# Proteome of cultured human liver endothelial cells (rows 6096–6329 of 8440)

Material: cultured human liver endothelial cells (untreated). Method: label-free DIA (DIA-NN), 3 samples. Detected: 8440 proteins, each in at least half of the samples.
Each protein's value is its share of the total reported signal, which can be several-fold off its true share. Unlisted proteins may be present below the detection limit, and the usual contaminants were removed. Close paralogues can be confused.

CETN3 (Centrin-3): 5.9 ppm; RCHY1 (RING finger and CHY zinc finger domain-containing protein 1): 5.9 ppm; PLEKHA1 (Pleckstrin homology domain-containing family A member 1): 5.9 ppm; LAMC2 (Laminin subunit gamma-2): 5.9 ppm, detected in 2 of 3; HEATR5A (HEAT repeat-containing protein 5A): 5.9 ppm; FES (Tyrosine-protein kinase Fes/Fps): 5.9 ppm; PMF1 (Polyamine-modulated factor 1): 5.9 ppm; HAUS5 (HAUS augmin-like complex subunit 5): 5.9 ppm; SNIP1 (Smad nuclear-interacting protein 1): 5.9 ppm; TANC2 (Protein TANC2): 5.9 ppm; ROR1 (Inactive tyrosine-protein kinase transmembrane receptor ROR1): 5.9 ppm; ADGRA2 (Adhesion G protein-coupled receptor A2): 5.9 ppm; NEPRO (Nucleolus and neural progenitor protein): 5.9 ppm; APBA3 (Amyloid-beta A4 precursor protein-binding family A member 3): 5.9 ppm; TDG (G/T mismatch-specific thymine DNA glycosylase): 5.9 ppm.
DMAP1 (DNA methyltransferase 1-associated protein 1): 5.9 ppm; PHKG2 (Phosphorylase b kinase gamma catalytic chain, liver/testis isoform): 5.9 ppm; GFOD1 (Glucose-fructose oxidoreductase domain-containing protein 1): 5.9 ppm; GNA12 (Guanine nucleotide-binding protein subunit alpha-12): 5.9 ppm; UBE3B (Ubiquitin-protein ligase E3B): 5.9 ppm; CYTH1 (Cytohesin-1): 5.9 ppm; ZDHHC6 (Palmitoyltransferase ZDHHC6): 5.8 ppm; ERCC6 (DNA excision repair protein ERCC-6): 5.8 ppm; TEX2 (Testis-expressed protein 2): 5.8 ppm; RPS6KB2 (Ribosomal protein S6 kinase beta-2): 5.8 ppm; FBH1 (F-box DNA helicase 1): 5.8 ppm; CMC4 (Cx9C motif-containing protein 4): 5.8 ppm; NDOR1 (NADPH-dependent diflavin oxidoreductase 1): 5.8 ppm; DPY19L4 (Probable C-mannosyltransferase DPY19L4): 5.8 ppm; MAD2L1BP (MAD2L1-binding protein): 5.8 ppm.
BLOC1S5 (Biogenesis of lysosome-related organelles complex 1 subunit 5): 5.8 ppm; MEF2C (Myocyte-specific enhancer factor 2C): 5.8 ppm; FLCN (Folliculin): 5.8 ppm; SNED1 (Sushi, nidogen and EGF-like domain-containing protein 1): 5.8 ppm; KCTD21 (BTB/POZ domain-containing protein KCTD21): 5.8 ppm; KLHL22 (Kelch-like protein 22): 5.8 ppm; RFLNA (Refilin-A): 5.8 ppm; AGO3 (Protein argonaute-3): 5.8 ppm; CHIC2 (Cysteine-rich hydrophobic domain-containing protein 2): 5.8 ppm; STBD1 (Starch-binding domain-containing protein 1): 5.8 ppm; LMF1 (Lipase maturation factor 1): 5.8 ppm; HSP90AA5P (Putative heat shock protein HSP 90-alpha A5): 5.8 ppm; TAF4 (Transcription initiation factor TFIID subunit 4): 5.8 ppm; VASH1 (Tubulinyl-Tyr carboxypeptidase 1): 5.8 ppm; ZCRB1 (Zinc finger CCHC-type and RNA-binding motif-containing protein 1): 5.8 ppm.
PHF3 (PHD finger protein 3): 5.8 ppm; DIAPH3 (Protein diaphanous homolog 3): 5.8 ppm; TMEM237 (Transmembrane protein 237): 5.8 ppm; EXOC3L2 (Exocyst complex component 3-like protein 2): 5.8 ppm; CXXC1 (CXXC-type zinc finger protein 1): 5.8 ppm; NADK (NAD kinase): 5.8 ppm; IFT140 (Intraflagellar transport protein 140 homolog): 5.8 ppm; TNK2 (Activated CDC42 kinase 1): 5.8 ppm; CRTC2 (CREB-regulated transcription coactivator 2): 5.8 ppm; POLR3B (DNA-directed RNA polymerase III subunit RPC2): 5.8 ppm; ADGRE5 (Adhesion G protein-coupled receptor E5): 5.8 ppm, detected in 2 of 3; PARS2 (Probable proline--tRNA ligase, mitochondrial): 5.8 ppm; ANKRD28 (Serine/threonine-protein phosphatase 6 regulatory ankyrin repeat subunit A): 5.8 ppm; ADCY6 (Adenylate cyclase type 6): 5.7 ppm; MTCL1 (Microtubule cross-linking factor 1): 5.7 ppm.
TAF6L (TAF6-like RNA polymerase II p300/CBP-associated factor-associated factor 65 kDa subunit 6L): 5.7 ppm; CRYBG1 (Beta/gamma crystallin domain-containing protein 1): 5.7 ppm; TTC13 (Tetratricopeptide repeat protein 13): 5.7 ppm; STX11 (Syntaxin-11): 5.7 ppm; FAM89A (Protein FAM89A): 5.7 ppm; WRAP53 (Telomerase Cajal body protein 1): 5.7 ppm; TENM2 (Teneurin-2): 5.7 ppm; BLTP2 (Bridge-like lipid transfer protein family member 2): 5.7 ppm; FEZ2 (Fasciculation and elongation protein zeta-2): 5.7 ppm; ARMH3 (Armadillo-like helical domain-containing protein 3): 5.7 ppm; MANEA (Glycoprotein endo-alpha-1,2-mannosidase): 5.7 ppm; CABLES1 (CDK5 and ABL1 enzyme substrate 1): 5.7 ppm; ATG12 (Ubiquitin-like protein ATG12): 5.7 ppm; ANKRD54 (Ankyrin repeat domain-containing protein 54): 5.7 ppm; SIRT6 (NAD-dependent protein deacylase sirtuin-6): 5.7 ppm.
POLA2 (DNA polymerase alpha subunit B): 5.7 ppm; TPST1 (Protein-tyrosine sulfotransferase 1): 5.7 ppm; THSD7A (Thrombospondin type-1 domain-containing protein 7A): 5.7 ppm; SLC38A9 (Neutral amino acid transporter 9): 5.7 ppm; CEP55 (Centrosomal protein of 55 kDa): 5.7 ppm; MLYCD (Malonyl-CoA decarboxylase, mitochondrial): 5.7 ppm; TRIM13 (E3 ubiquitin-protein ligase TRIM13): 5.7 ppm; PDZD8 (PDZ domain-containing protein 8): 5.7 ppm; TDRP (Testis development-related protein): 5.7 ppm; FBXO21 (F-box only protein 21): 5.7 ppm; C9orf78 (Splicing factor C9orf78): 5.7 ppm; SAP130 (Histone deacetylase complex subunit SAP130): 5.7 ppm; ATP13A2 (Polyamine-transporting ATPase 13A2): 5.7 ppm; MED6 (Mediator of RNA polymerase II transcription subunit 6): 5.6 ppm; SLC7A11 (Cystine/glutamate transporter): 5.6 ppm.
HMGN2 (Non-histone chromosomal protein HMG-17): 5.6 ppm; COX15 (Heme A synthase COX15): 5.6 ppm; PLA1A (Phospholipase A1 member A): 5.6 ppm; HAUS6 (HAUS augmin-like complex subunit 6): 5.6 ppm; CAPN5 (Calpain-5): 5.6 ppm; FBXO4 (F-box only protein 4): 5.6 ppm; ZNF512B (Zinc finger protein 512B): 5.6 ppm; RUFY2 (RUN and FYVE domain-containing protein 2): 5.6 ppm; DPP8 (Dipeptidyl peptidase 8): 5.6 ppm; MED11 (Mediator of RNA polymerase II transcription subunit 11): 5.6 ppm; TMEM59 (Transmembrane protein 59): 5.6 ppm; IL4R (Interleukin-4 receptor subunit alpha): 5.6 ppm; ICOSLG (ICOS ligand): 5.6 ppm; TMUB2 (Transmembrane and ubiquitin-like domain-containing protein 2): 5.6 ppm; PRXL2C (Peroxiredoxin-like 2C): 5.6 ppm.
ECSIT (Evolutionarily conserved signaling intermediate in Toll pathway, mitochondrial): 5.6 ppm; CCND2 (G1/S-specific cyclin-D2): 5.6 ppm; PIEZO2 (Piezo-type mechanosensitive ion channel component 2): 5.6 ppm; OAS1 (2'-5'-oligoadenylate synthase 1): 5.6 ppm; HACD2 (Very-long-chain (3R)-3-hydroxyacyl-CoA dehydratase 2): 5.6 ppm; PNMA2 (Paraneoplastic antigen Ma2): 5.6 ppm; SUCO (SUN domain-containing ossification factor): 5.6 ppm; AFF4 (AF4/FMR2 family member 4): 5.6 ppm; ULBP2 (UL16-binding protein 2): 5.6 ppm; TCN2 (Transcobalamin-2): 5.6 ppm; TOP2A (DNA topoisomerase 2-alpha): 5.6 ppm; RAB30 (Ras-related protein Rab-30): 5.6 ppm; ETS1 (Protein C-ets-1): 5.6 ppm; CA13 (Carbonic anhydrase 13): 5.6 ppm; CYBC1 (Cytochrome b-245 chaperone 1): 5.5 ppm.
CHST15 (Carbohydrate sulfotransferase 15): 5.5 ppm; DFFB (DNA fragmentation factor subunit beta): 5.5 ppm; BRD2 (Bromodomain-containing protein 2): 5.5 ppm; CPNE5 (Copine-5): 5.5 ppm; WDHD1 (WD repeat and HMG-box DNA-binding protein 1): 5.5 ppm; PPDPF (Pancreatic progenitor cell differentiation and proliferation factor): 5.5 ppm; CEP44 (Centrosomal protein of 44 kDa): 5.5 ppm; MYRIP (Rab effector MyRIP): 5.5 ppm; PLAU (Urokinase-type plasminogen activator): 5.5 ppm; MUL1 (Mitochondrial ubiquitin ligase activator of NFKB 1): 5.5 ppm; SGMS1 (Phosphatidylcholine:ceramide cholinephosphotransferase 1): 5.5 ppm; SENP1 (Sentrin-specific protease 1): 5.5 ppm; IL17RC (Interleukin-17 receptor C): 5.5 ppm; THAP11 (THAP domain-containing protein 11): 5.5 ppm; MYORG (Myogenesis-regulating glycosidase): 5.5 ppm.
HSP90AA4P (Putative heat shock protein HSP 90-alpha A4): 5.5 ppm; PSTPIP2 (Proline-serine-threonine phosphatase-interacting protein 2): 5.5 ppm; CEP43 (Centrosomal protein 43): 5.5 ppm; ZBTB7A (Zinc finger and BTB domain-containing protein 7A): 5.5 ppm; ELF1 (ETS-related transcription factor Elf-1): 5.5 ppm; ALAS1 (5-aminolevulinate synthase, non-specific, mitochondrial): 5.5 ppm; SH3RF1 (E3 ubiquitin-protein ligase SH3RF1): 5.5 ppm; TBC1D22B (TBC1 domain family member 22B): 5.5 ppm; KCTD9 (BTB/POZ domain-containing protein KCTD9): 5.5 ppm; ST3GAL2 (CMP-N-acetylneuraminate-beta-galactosamide-alpha-2,3-sialyltransferase 2): 5.5 ppm; PAAT (ATPase PAAT): 5.5 ppm; PNMA1 (Paraneoplastic antigen Ma1): 5.5 ppm; ADGRG6 (Adhesion G-protein coupled receptor G6): 5.5 ppm; VARS2 (Valine--tRNA ligase, mitochondrial): 5.5 ppm; MED22 (Mediator of RNA polymerase II transcription subunit 22): 5.5 ppm.
CIR1 (Corepressor interacting with RBPJ 1): 5.4 ppm; TRIM11 (E3 ubiquitin-protein ligase TRIM11): 5.4 ppm; SARM1 (NAD(+) hydrolase SARM1): 5.4 ppm; NSUN5 (28S rRNA (cytosine-C(5))-methyltransferase): 5.4 ppm; MRM1 (rRNA methyltransferase 1, mitochondrial): 5.4 ppm; USP34 (Ubiquitin carboxyl-terminal hydrolase 34): 5.4 ppm; INTS6 (Integrator complex subunit 6): 5.4 ppm; IP6K1 (Inositol hexakisphosphate kinase 1): 5.4 ppm; RB1CC1 (RB1-inducible coiled-coil protein 1): 5.4 ppm; DCAF1 (DDB1- and CUL4-associated factor 1): 5.4 ppm; FKRP (Ribitol 5-phosphate transferase FKRP): 5.4 ppm; RHBDF2 (Inactive rhomboid protein 2): 5.4 ppm; HOOK2 (Protein Hook homolog 2): 5.4 ppm; ENGASE (Cytosolic endo-beta-N-acetylglucosaminidase): 5.4 ppm; OSBPL10 (Oxysterol-binding protein-related protein 10): 5.4 ppm.
BMPER (BMP-binding endothelial regulator protein): 5.4 ppm, detected in 2 of 3; GLE1 (mRNA export factor GLE1): 5.4 ppm; PTPRD (Receptor-type tyrosine-protein phosphatase delta): 5.4 ppm; ZMAT3 (Zinc finger matrin-type protein 3): 5.4 ppm; FADS3 (Fatty acid desaturase 3): 5.4 ppm; KBTBD2 (Kelch repeat and BTB domain-containing protein 2): 5.4 ppm; POLR3D (DNA-directed RNA polymerase III subunit RPC4): 5.4 ppm; CHN1 (N-chimaerin): 5.4 ppm; CCNT2 (Cyclin-T2): 5.4 ppm; GPN2 (GPN-loop GTPase 2): 5.4 ppm; RHBDF1 (Inactive rhomboid protein 1): 5.4 ppm; SVBP (Small vasohibin-binding protein): 5.4 ppm; MFSD12 (Major facilitator superfamily domain-containing protein 12): 5.4 ppm; SFXN4 (Sideroflexin-4): 5.4 ppm; CD68 (Macrosialin): 5.3 ppm.
ZGPAT (Zinc finger CCCH-type with G patch domain-containing protein): 5.3 ppm; KNTC1 (Kinetochore-associated protein 1): 5.3 ppm; SAMD9L (Sterile alpha motif domain-containing protein 9-like): 5.3 ppm; OSBPL7 (Oxysterol-binding protein-related protein 7): 5.3 ppm; NOTCH3 (Neurogenic locus notch homolog protein 3): 5.3 ppm, detected in 2 of 3; PEX16 (Peroxisomal membrane protein PEX16): 5.3 ppm; ACD (Adrenocortical dysplasia protein homolog): 5.3 ppm; RLIG1 (RNA ligase 1): 5.3 ppm; PBLD (Phenazine biosynthesis-like domain-containing protein): 5.3 ppm; CIZ1 (Cip1-interacting zinc finger protein): 5.3 ppm; KIAA1549L (UPF0606 protein KIAA1549L): 5.3 ppm; SAMD4A (Protein Smaug homolog 1): 5.3 ppm; DCLK1 (Serine/threonine-protein kinase DCLK1): 5.3 ppm; GABARAPL1 (Gamma-aminobutyric acid receptor-associated protein-like 1): 5.3 ppm; SLMAP (Sarcolemmal membrane-associated protein): 5.3 ppm.
MRTFA (Myocardin-related transcription factor A): 5.3 ppm; HOXA5 (Homeobox protein Hox-A5): 5.3 ppm; PARG (Poly(ADP-ribose) glycohydrolase): 5.3 ppm; PTGR2 (Prostaglandin reductase 2): 5.3 ppm; GEMIN8 (Gem-associated protein 8): 5.3 ppm; FSAF1 (40S small subunit processome assembly factor 1): 5.3 ppm; CSGALNACT1 (Chondroitin sulfate N-acetylgalactosaminyltransferase 1): 5.3 ppm; WDR47 (WD repeat-containing protein 47): 5.3 ppm; ZDHHC21 (Palmitoyltransferase ZDHHC21): 5.3 ppm; INO80C (INO80 complex subunit C): 5.3 ppm; CYP27A1 (Sterol 26-hydroxylase, mitochondrial): 5.3 ppm, detected in 2 of 3; DNM1 (Dynamin-1): 5.3 ppm, detected in 2 of 3; SUPT7L (STAGA complex 65 subunit gamma): 5.3 ppm; FIG4 (Polyphosphoinositide phosphatase): 5.3 ppm; PTGS2 (Prostaglandin G/H synthase 2): 5.3 ppm, detected in 2 of 3.
SLC25A51 (Mitochondrial nicotinamide adenine dinucleotide transporter SLC25A51): 5.3 ppm; REEP4 (Receptor expression-enhancing protein 4): 5.3 ppm; WWP2 (NEDD4-like E3 ubiquitin-protein ligase WWP2): 5.2 ppm; POLR1H (DNA-directed RNA polymerase I subunit RPA12): 5.2 ppm; ECHDC3 (Enoyl-CoA hydratase domain-containing protein 3, mitochondrial): 5.2 ppm, detected in 2 of 3; ARHGAP32 (Rho GTPase-activating protein 32): 5.2 ppm; USP3 (Ubiquitin carboxyl-terminal hydrolase 3): 5.2 ppm; THG1L (Probable tRNA(His) guanylyltransferase): 5.2 ppm; REXO4 (RNA exonuclease 4): 5.2 ppm; CEP68 (Centrosomal protein of 68 kDa): 5.2 ppm; CBX2 (Chromobox protein homolog 2): 5.2 ppm; RPGR (X-linked retinitis pigmentosa GTPase regulator): 5.2 ppm; VEPH1 (Ventricular zone-expressed PH domain-containing protein homolog 1): 5.2 ppm; NCKAP5L (Nck-associated protein 5-like): 5.2 ppm; TBC1D7 (TBC1 domain family member 7): 5.2 ppm.
PTGIS (Prostacyclin synthase): 5.2 ppm; PPTC7 (Protein phosphatase PTC7 homolog): 5.2 ppm; TUSC3 (Dolichyl-diphosphooligosaccharide--protein glycosyltransferase subunit TUSC3): 5.2 ppm, detected in 2 of 3; EYA3 (Protein phosphatase EYA3): 5.2 ppm; ALS2 (Alsin): 5.2 ppm; RIN1 (Ras and Rab interactor 1): 5.2 ppm; SLC35B3 (Adenosine 3'-phospho 5'-phosphosulfate transporter 2): 5.2 ppm; ALG13 (UDP-N-acetylglucosamine transferase subunit ALG13): 5.2 ppm; TRMT10A (tRNA methyltransferase 10 homolog A): 5.2 ppm.